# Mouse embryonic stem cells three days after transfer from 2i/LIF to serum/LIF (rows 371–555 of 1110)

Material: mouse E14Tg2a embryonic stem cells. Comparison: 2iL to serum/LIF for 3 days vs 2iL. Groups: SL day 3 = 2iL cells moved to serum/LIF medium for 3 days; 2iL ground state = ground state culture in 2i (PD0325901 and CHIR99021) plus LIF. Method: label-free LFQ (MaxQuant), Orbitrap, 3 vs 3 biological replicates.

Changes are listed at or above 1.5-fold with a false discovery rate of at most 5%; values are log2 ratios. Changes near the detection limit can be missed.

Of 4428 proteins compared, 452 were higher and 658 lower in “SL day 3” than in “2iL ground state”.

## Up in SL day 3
  Syf2, Pre-mRNA-splicing factor SYF2 [Q9D198] [+1.2, 3/3 agree]
  Lmna, Prelamin-A/C [P48678] [+1.2, 3/3 agree]
  Bend3, BEN domain-containing protein 3 [Q6PAL0] [+1.2, 3/3 agree]
  Fam169a, Soluble lamin-associated protein of 75 kDa [Q5XG69] [+1.2, 3/3 agree]
  Fkbp11, Peptidyl-prolyl cis-trans isomerase FKBP11 [Q9D1M7] [+1.1, 2/2 agree]
  Snap47, Synaptosomal-associated protein 47 [Q8R570] [+1.1, 3/3 agree]
  Znf512, Zinc finger protein 512 [Q69Z99] [+1.1, 3/3 agree]
  Pfkl, ATP-dependent 6-phosphofructokinase, liver type [P12382] [+1.1, 3/3 agree]
  Hmox1, Heme oxygenase 1 [P14901] [+1.1, 3/3 agree]
  Ifitm2, Interferon-induced transmembrane protein 2 [Q99J93] [+1.1, 2/2 agree]
  Akr1b1, Aldo-keto reductase family 1 member B1 [P45376] [+1.1, 3/3 agree]
  Anxa1, Annexin A1 [P10107] [+1.1, 3/3 agree]
  Slc7a3, Cationic amino acid transporter 3 [P70423] [+1.1, 3/3 agree]
  Fabp5, Fatty acid-binding protein 5 [Q05816] [+1.1, 3/3 agree]
  Plcg2, 1-phosphatidylinositol 4,5-bisphosphate phosphodiesterase gamma-2 [Q8CIH5] [+1.1, 3/3 agree]
  Zc3h8, Zinc finger CCCH domain-containing protein 8 [Q9JJ48] [+1.1, 3/3 agree]
  Carmil1, F-actin-uncapping protein LRRC16A [Q6EDY6] [+1.1, 3/3 agree]
  Hook1, Protein Hook homolog 1 [Q8BIL5] [+1.1, 3/3 agree]
  Isyna1, Inositol-3-phosphate synthase 1 [Q9JHU9] [+1.1, 3/3 agree]
  Rrn3, RNA polymerase I-specific transcription initiation factor RRN3 [B2RS91] [+1.1, 3/3 agree]
  Phc1, Polyhomeotic-like protein 1 [Q64028] [+1.1, 3/3 agree]
  Mettl13, eEF1A lysine and N-terminal methyltransferase [Q91YR5] [+1.1, 3/3 agree]
  Elac2, Zinc phosphodiesterase ELAC protein 2 [Q80Y81] [+1.1, 3/3 agree]
  Ube2v1, Ubiquitin-conjugating enzyme E2 variant 1 [Q9CZY3] [+1.1, 3/3 agree]
  Pop1, Processing of 1, ribonuclease P/MRP family, (S. cerevisiae) [Q8K205] [+1.1, 3/3 agree]
  Rbpj, Recombining binding protein suppressor of hairless [P31266] [+1.0, 3/3 agree]
  Prps2, Ribose-phosphate pyrophosphokinase 2 [Q9CS42] [+1.0, 3/3 agree]
  Golga3, Golgin subfamily A member 3 [P55937] [+1.0, 3/3 agree]
  Mettl16, RNA N(6)-adenosine-methyltransferase METTL16 [Q9CQG2] [+1.0, 3/3 agree]
  Sec63, Translocation protein SEC63 homolog [Q8VHE0] [+1.0, 3/3 agree]
  Hmmr, Hyaluronan mediated motility receptor [Q00547] [+1.0, 3/3 agree]
  Ctbp2, C-terminal-binding protein 2 [P56546] [+1.0, 3/3 agree]
  Ldha, L-lactate dehydrogenase A chain [P06151] [+1.0, 3/3 agree]
  Dppa4, Developmental pluripotency-associated protein 4 [Q8CCG4] [+1.0, 3/3 agree]
  Kdm4c, Lysine-specific demethylase 4C [Q8VCD7] [+1.0, 3/3 agree]
  Obscn, Obscurin [A2AAJ9] [+1.0, 2/2 agree]
  Ncdn, Neurochondrin [Q9Z0E0] [+1.0, 3/3 agree]
  Atxn10, Ataxin-10 [P28658] [+1.0, 3/3 agree]
  Lyar, Cell growth-regulating nucleolar protein [Q08288] [+1.0, 3/3 agree]
  Wdr55, WD repeat-containing protein 55 [Q9CX97] [+1.0, 3/3 agree]
  Glrx2, Glutaredoxin-2, mitochondrial [Q923X4] [+1.0, 3/3 agree]
  Ppp2r2d, Serine/threonine-protein phosphatase 2A 55 kDa regulatory subunit B delta isoform [Q925E7] [+1.0, 3/3 agree]
  Nefh, Neurofilament heavy polypeptide [P19246] [+1.0, 3/3 agree]
  Ube2s, Ubiquitin-conjugating enzyme E2 S [Q921J4] [+1.0, 3/3 agree]
  Actn4, Alpha-actinin-4 [P57780] [+1.0, 3/3 agree]
  Tipin, TIMELESS-interacting protein [Q91WA1] [+1.0, 3/3 agree]
  Gsk3a, Glycogen synthase kinase-3 alpha [Q2NL51] [+1.0, 3/3 agree]
  Nle1, Notchless protein homolog 1 [Q8VEJ4] [+1.0, 3/3 agree]
  Dars2, Aspartate--tRNA ligase, mitochondrial [Q8BIP0] [+1.0, 3/3 agree]
  Gfm2, Ribosome-releasing factor 2, mitochondrial [Q8R2Q4] [+1.0, 3/3 agree]
  Txnip, Thioredoxin-interacting protein [Q8BG60] [+0.9, 3/3 agree]
  Irgm1, Immunity-related GTPase family M protein 1 [Q60766] [+0.9, 3/3 agree]
  Npl, N-acetylneuraminate lyase [Q9DCJ9] [+0.9, 3/3 agree]
  Cdh1, Cadherin-1 [P09803] [+0.9, 3/3 agree]
  Fsd1, Fibronectin type III and SPRY domain-containing protein 1 [Q7TPM6] [+0.9, 3/3 agree]
  Zng1, Zinc-regulated GTPase metalloprotein activator 1 [Q8VEH6] [+0.9, 3/3 agree]
  Jmjd1c, Probable JmjC domain-containing histone demethylation protein 2C [Q69ZK6] [+0.9, 3/3 agree]
  Ajuba, LIM domain-containing protein ajuba [Q91XC0] [+0.9, 3/3 agree]
  Sec11c, Signal peptidase complex catalytic subunit SEC11C [Q9D8V7] [+0.9, 3/3 agree]
  Dohh, Deoxyhypusine hydroxylase [Q99LN9] [+0.9, 3/3 agree]
  Sec24d, SEC24 homolog D, COPII coat complex component [Q6NXL1] [+0.9, 3/3 agree]
  Naa30, N-alpha-acetyltransferase 30 [Q8CES0] [+0.9, 3/3 agree]
  Xlr5c, X-linked lymphocyte-regulated protein 5C [Q9JJR2] [+0.9, 3/3 agree]
  Rpl22l1, Ribosomal protein eL22-like 1 [Q9D7S7] [+0.9, 3/3 agree]
  Bcam, Basal cell adhesion molecule [Q9R069] [+0.9, 3/3 agree]
  Cldn3, Claudin-3 [Q9Z0G9] [+0.9, 3/3 agree]
  Pmm1, Phosphomannomutase 1 [O35621] [+0.9, 3/3 agree]
  Ints11, Integrator complex subunit 11 [Q9CWS4] [+0.9, 3/3 agree]
  Sdf4, 45 kDa calcium-binding protein [Q61112] [+0.9, 3/3 agree]
  Aurkb, Aurora kinase B [O70126] [+0.9, 3/3 agree]
  Tjp1, Tight junction protein 1 [P39447] [+0.9, 3/3 agree]
  Aktip, AKT-interacting protein [Q64362] [+0.9, 2/2 agree]
  Rest, RE1-silencing transcription factor [Q8VIG1] [+0.9, 3/3 agree]
  Jarid2, Protein Jumonji [Q62315] [+0.9, 3/3 agree]
  Plod3, Multifunctional procollagen lysine hydroxylase and glycosyltransferase LH3 [Q9R0E1] [+0.9, 3/3 agree]
  Bst2, Bone marrow stromal antigen 2 [Q8R2Q8] [+0.9, 3/3 agree]
  Trappc13, Trafficking protein particle complex subunit 13 [Q3TIR1] [+0.9, 3/3 agree]
  Aasdhppt, L-aminoadipate-semialdehyde dehydrogenase-phosphopantetheinyl transferase [Q9CQF6] [+0.9, 3/3 agree]
  Slc7a5, Large neutral amino acids transporter small subunit 1 [Q9Z127] [+0.9, 3/3 agree]
  Ecd, Protein ecdysoneless homolog [Q9CS74] [+0.9, 3/3 agree]
  Gnl3l, Guanine nucleotide-binding protein-like 3-like protein [Q6PGG6] [+0.9, 3/3 agree]
  Smarcad1, SWI/SNF-related matrix-associated actin-dependent regulator of chromatin subfamily A containing DEAD/H box 1 [Q04692] [+0.9, 3/3 agree]
  Mcl1, Induced myeloid leukemia cell differentiation protein Mcl-1 homolog [P97287] [+0.9, 3/3 agree]
  Uchl1, Ubiquitin carboxyl-terminal hydrolase isozyme L1 [Q9R0P9] [+0.9, 3/3 agree]
  Mapk3, Mitogen-activated protein kinase 3 [Q63844] [+0.9, 3/3 agree]

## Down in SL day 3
  Decr1, 2,4-dienoyl-CoA reductase [(3E)-enoyl-CoA-producing], mitochondrial [Q9CQ62] [-1.6, 3/3 agree]
  Hs1bp3, HCLS1-binding protein 3 [Q3TC93] [-1.6, 3/3 agree]
  Timm8b, Mitochondrial import inner membrane translocase subunit Tim8 B [P62077] [-1.6, 2/2 agree]
  Hebp1, Heme-binding protein 1 [Q9R257] [-1.6, 3/3 agree]
  Galnt1, Polypeptide N-acetylgalactosaminyltransferase 1 [O08912] [-1.6, 2/2 agree]
  Map1lc3b, Microtubule-associated protein 1 light chain 3 beta [Q9CQV6] [-1.6, 3/3 agree]
  Anxa4, Annexin A4 [P97429] [-1.6, 3/3 agree]
  Cbr3, Carbonyl reductase [NADPH] 3 [Q8K354] [-1.6, 3/3 agree]
  Hsdl1, Inactive hydroxysteroid dehydrogenase-like protein 1 [Q8BTX9] [-1.6, 3/3 agree]
  Kank2, KN motif and ankyrin repeat domain-containing protein 2 [Q8BX02] [-1.6, 2/2 agree]
  Galnt2, Polypeptide N-acetylgalactosaminyltransferase 2 [Q6PB93] [-1.6, 3/3 agree]
  Paxip1, PAX-interacting protein 1 [Q6NZQ4] [-1.5, 3/3 agree]
  Coq6, Ubiquinone biosynthesis monooxygenase COQ6, mitochondrial [Q8R1S0] [-1.5, 3/3 agree]
  Tamm41, Phosphatidate cytidylyltransferase, mitochondrial [Q3TUH1] [-1.5, 3/3 agree]
  Nagk, N-acetyl-D-glucosamine kinase [Q9QZ08] [-1.5, 3/3 agree]
  Src, Proto-oncogene tyrosine-protein kinase Src [P05480] [-1.5, 3/3 agree]
  Dbi, Acyl-CoA-binding protein [P31786] [-1.5, 3/3 agree]
  Ppic, Peptidyl-prolyl cis-trans isomerase C [P30412] [-1.5, 3/3 agree]
  Agk, Acylglycerol kinase, mitochondrial [Q9ESW4] [-1.5, 3/3 agree]
  Add3, Gamma-adducin [Q9QYB5] [-1.5, 3/3 agree]
  Blvrb, Flavin reductase (NADPH) [Q923D2] [-1.5, 3/3 agree]
  Cep55, Centrosomal protein of 55 kDa [Q8BT07] [-1.5, 3/3 agree]
  Fhl3, Four and a half LIM domains protein 3 [Q9R059] [-1.5, 3/3 agree]
  Ralb, Ras-related protein Ral-B [Q9JIW9] [-1.5, 3/3 agree]
  Gcat, 2-amino-3-ketobutyrate coenzyme A ligase, mitochondrial [O88986] [-1.5, 3/3 agree]
  Dock1, Dedicator of cytokinesis protein 1 [Q8BUR4] [-1.5, 2/2 agree]
  Adat2, tRNA-specific adenosine deaminase 2 [Q6P6J0] [-1.4, 2/2 agree]
  Pdpk1, 3-phosphoinositide-dependent protein kinase 1 [Q9Z2A0] [-1.4, 3/3 agree]
  Ctsb, Cathepsin B [P10605] [-1.4, 3/3 agree]
  Idh1, Isocitrate dehydrogenase [NADP] cytoplasmic [O88844] [-1.4, 3/3 agree]
  Cabin1, Calcineurin-binding protein cabin-1 [G3X8Q1] [-1.4, 3/3 agree]
  Llgl2, LLGL scribble cell polarity complex component 2 [Q3TJ91] [-1.4, 3/3 agree]
  Csrp1, Cysteine and glycine-rich protein 1 [P97315] [-1.4, 3/3 agree]
  Ebp, 3-beta-hydroxysteroid-Delta(8),Delta(7)-isomerase [P70245] [-1.4, 3/3 agree]
  Alg13, UDP-N-acetylglucosamine transferase subunit ALG13 [Q9D8C3] [-1.4, 3/3 agree]
  Snx6, Sorting nexin-6 [Q6P8X1] [-1.4, 3/3 agree]
  Cstb, Cystatin-B [Q62426] [-1.4, 3/3 agree]
  Myo6, Unconventional myosin-VI [Q64331] [-1.4, 2/2 agree]
  Qprt, Nicotinate-nucleotide pyrophosphorylase [carboxylating] [Q91X91] [-1.4, 3/3 agree]
  Tpmt, Thiopurine S-methyltransferase [O55060] [-1.4, 2/2 agree]
  Pgm2, Phosphopentomutase [Q7TSV4] [-1.4, 3/3 agree]
  Mlec, Malectin [Q6ZQI3] [-1.4, 3/3 agree]
  Cdyl2, Chromodomain Y-like protein 2 [Q9D5D8] [-1.4, 3/3 agree]
  Spice1, Spindle and centriole-associated protein 1 [Q8C804] [-1.4, 3/3 agree]
  Gsr, Glutathione reductase, mitochondrial [P47791] [-1.4, 3/3 agree]
  Clic1, Chloride intracellular channel protein 1 [Q9Z1Q5] [-1.4, 3/3 agree]
  Ass1, Argininosuccinate synthase [P16460] [-1.4, 3/3 agree]
  Lpcat3, Lysophospholipid acyltransferase 5 [Q91V01] [-1.4, 3/3 agree]
  Wwp2, NEDD4-like E3 ubiquitin-protein ligase WWP2 [Q9DBH0] [-1.4, 3/3 agree]
  Gpx4, Phospholipid hydroperoxide glutathione peroxidase GPX4 [O70325] [-1.4, 3/3 agree]
  Flcn, Folliculin [Q8QZS3] [-1.3, 3/3 agree]
  Sun2, SUN domain-containing protein 2 [Q8BJS4] [-1.3, 3/3 agree]
  Cpped1, Serine/threonine-protein phosphatase CPPED1 [Q8BFS6] [-1.3, 2/2 agree]
  Pkn1, Serine/threonine-protein kinase N1 [P70268] [-1.3, 3/3 agree]
  Atox1, Copper transport protein ATOX1 [O08997] [-1.3, 2/2 agree]
  Isoc2a, Isochorismatase domain-containing protein 2A [P85094] [-1.3, 3/3 agree]
  Cybc1, Cytochrome b-245 chaperone 1 [Q3TYS2] [-1.3, 3/3 agree]
  Coa3, Cytochrome c oxidase assembly factor 3 homolog, mitochondrial [Q9D2R6] [-1.3, 2/2 agree]
  Ccdc43, Coiled-coil domain-containing protein 43 [Q9CR29] [-1.3, 3/3 agree]
  Ctsa, Lysosomal protective protein [P16675] [-1.3, 3/3 agree]
  Mtmr12, Myotubularin-related protein 12 [Q80TA6] [-1.3, 2/2 agree]
  Mpc2, Mitochondrial pyruvate carrier 2 [Q9D023] [-1.3, 3/3 agree]
  Arhgef18, Rho guanine nucleotide exchange factor 18 [Q6P9R4] [-1.3, 3/3 agree]
  Uqcrh, Cytochrome b-c1 complex subunit 6, mitochondrial [P99028] [-1.3, 3/3 agree]
  Yes1, Tyrosine-protein kinase Yes [Q04736] [-1.3, 3/3 agree]
  Idh2, Isocitrate dehydrogenase [NADP], mitochondrial [P54071] [-1.3, 3/3 agree]
  Asns, Asparagine synthetase [glutamine-hydrolyzing] [Q61024] [-1.3, 3/3 agree]
  Diaph3, Protein diaphanous homolog 3 [Q9Z207] [-1.2, 3/3 agree]
  Gltp, Glycolipid transfer protein [Q9JL62] [-1.2, 3/3 agree]
  Kat6b, Histone acetyltransferase KAT6B [Q8BRB7] [-1.2, 3/3 agree]
  Pccb, Propionyl-CoA carboxylase beta chain, mitochondrial [Q99MN9] [-1.2, 3/3 agree]
  Serpinb9b, R86 [Q9DAV6] [-1.2, 3/3 agree]
  Adgre5, Adhesion G protein-coupled receptor E5 [Q9Z0M6] [-1.2, 3/3 agree]
  Mrps24, Small ribosomal subunit protein uS3m [Q9CQV5] [-1.2, 3/3 agree]
  Bpnt1, 3'(2'),5'-bisphosphate nucleotidase 1 [Q9Z0S1] [-1.2, 3/3 agree]
  Ccdc93, Coiled-coil domain-containing protein 93 [Q7TQK5] [-1.2, 2/2 agree]
  Bphl, Serine hydrolase BPHL [Q8R164] [-1.2, 2/2 agree]
  Coro7, Coronin-7 [Q9D2V7] [-1.2, 3/3 agree]
  Arhgap17, Rho GTPase-activating protein 17 [Q3UIA2] [-1.2, 3/3 agree]
  Tuba3a, Tubulin alpha-3 chain [P05214] [-1.2, 3/3 agree]
  Atp5pf, ATP synthase peripheral stalk subunit F6, mitochondrial [P97450] [-1.2, 3/3 agree]
  Macrod1, ADP-ribose glycohydrolase MACROD1 [Q922B1] [-1.2, 3/3 agree]
  Slc44a1, Choline transporter-like protein 1 [Q6X893] [-1.2, 3/3 agree]
  Sdhc, Succinate dehydrogenase cytochrome b560 subunit, mitochondrial [Q9CZB0] [-1.2, 3/3 agree]

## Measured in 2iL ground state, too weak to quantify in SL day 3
  Q5XFZ0, UPF0711 protein C18orf21 homolog [3/3 replicates]
  Kyat1, Kynurenine--oxoglutarate transaminase 1 [Q8BTY1] [3/3 replicates]
  Tmx4, Thioredoxin-related transmembrane protein 4 [Q8C0L0] [3/3 replicates]
  Hykk, Hydroxylysine kinase [Q5U5V2] [3/3 replicates]
  Synj1, Synaptojanin-1 [Q8CHC4] [3/3 replicates]
  Prkaa2, 5'-AMP-activated protein kinase catalytic subunit alpha-2 [Q8BRK8] [3/3 replicates]
  Dpy19l1, Protein C-mannosyl-transferase DPY19L1 [A6X919] [3/3 replicates]
  R3hcc1, R3H and coiled-coil domain-containing protein 1 [Q8BSI6] [3/3 replicates]
  Rftn1, Raftlin [Q6A0D4] [3/3 replicates]
  Bcl2l1, Bcl-2-like protein 1 [Q64373] [3/3 replicates]
  Pten, Phosphatidylinositol 3,4,5-trisphosphate 3-phosphatase and dual-specificity protein phosphatase PTEN [O08586] [3/3 replicates]
  Pex10, Peroxisome biogenesis factor 10 [B1AUE5] [3/3 replicates]
  Cxxc5, CXXC-type zinc finger protein 5 [Q91WA4] [3/3 replicates]
  Vwa8, von Willebrand factor A domain-containing protein 8 [Q8CC88] [3/3 replicates]
  Tnrc6a, Trinucleotide repeat-containing gene 6A protein [Q3UHK8] [3/3 replicates]
  C2cd5, C2 domain-containing protein 5 [Q7TPS5] [3/3 replicates]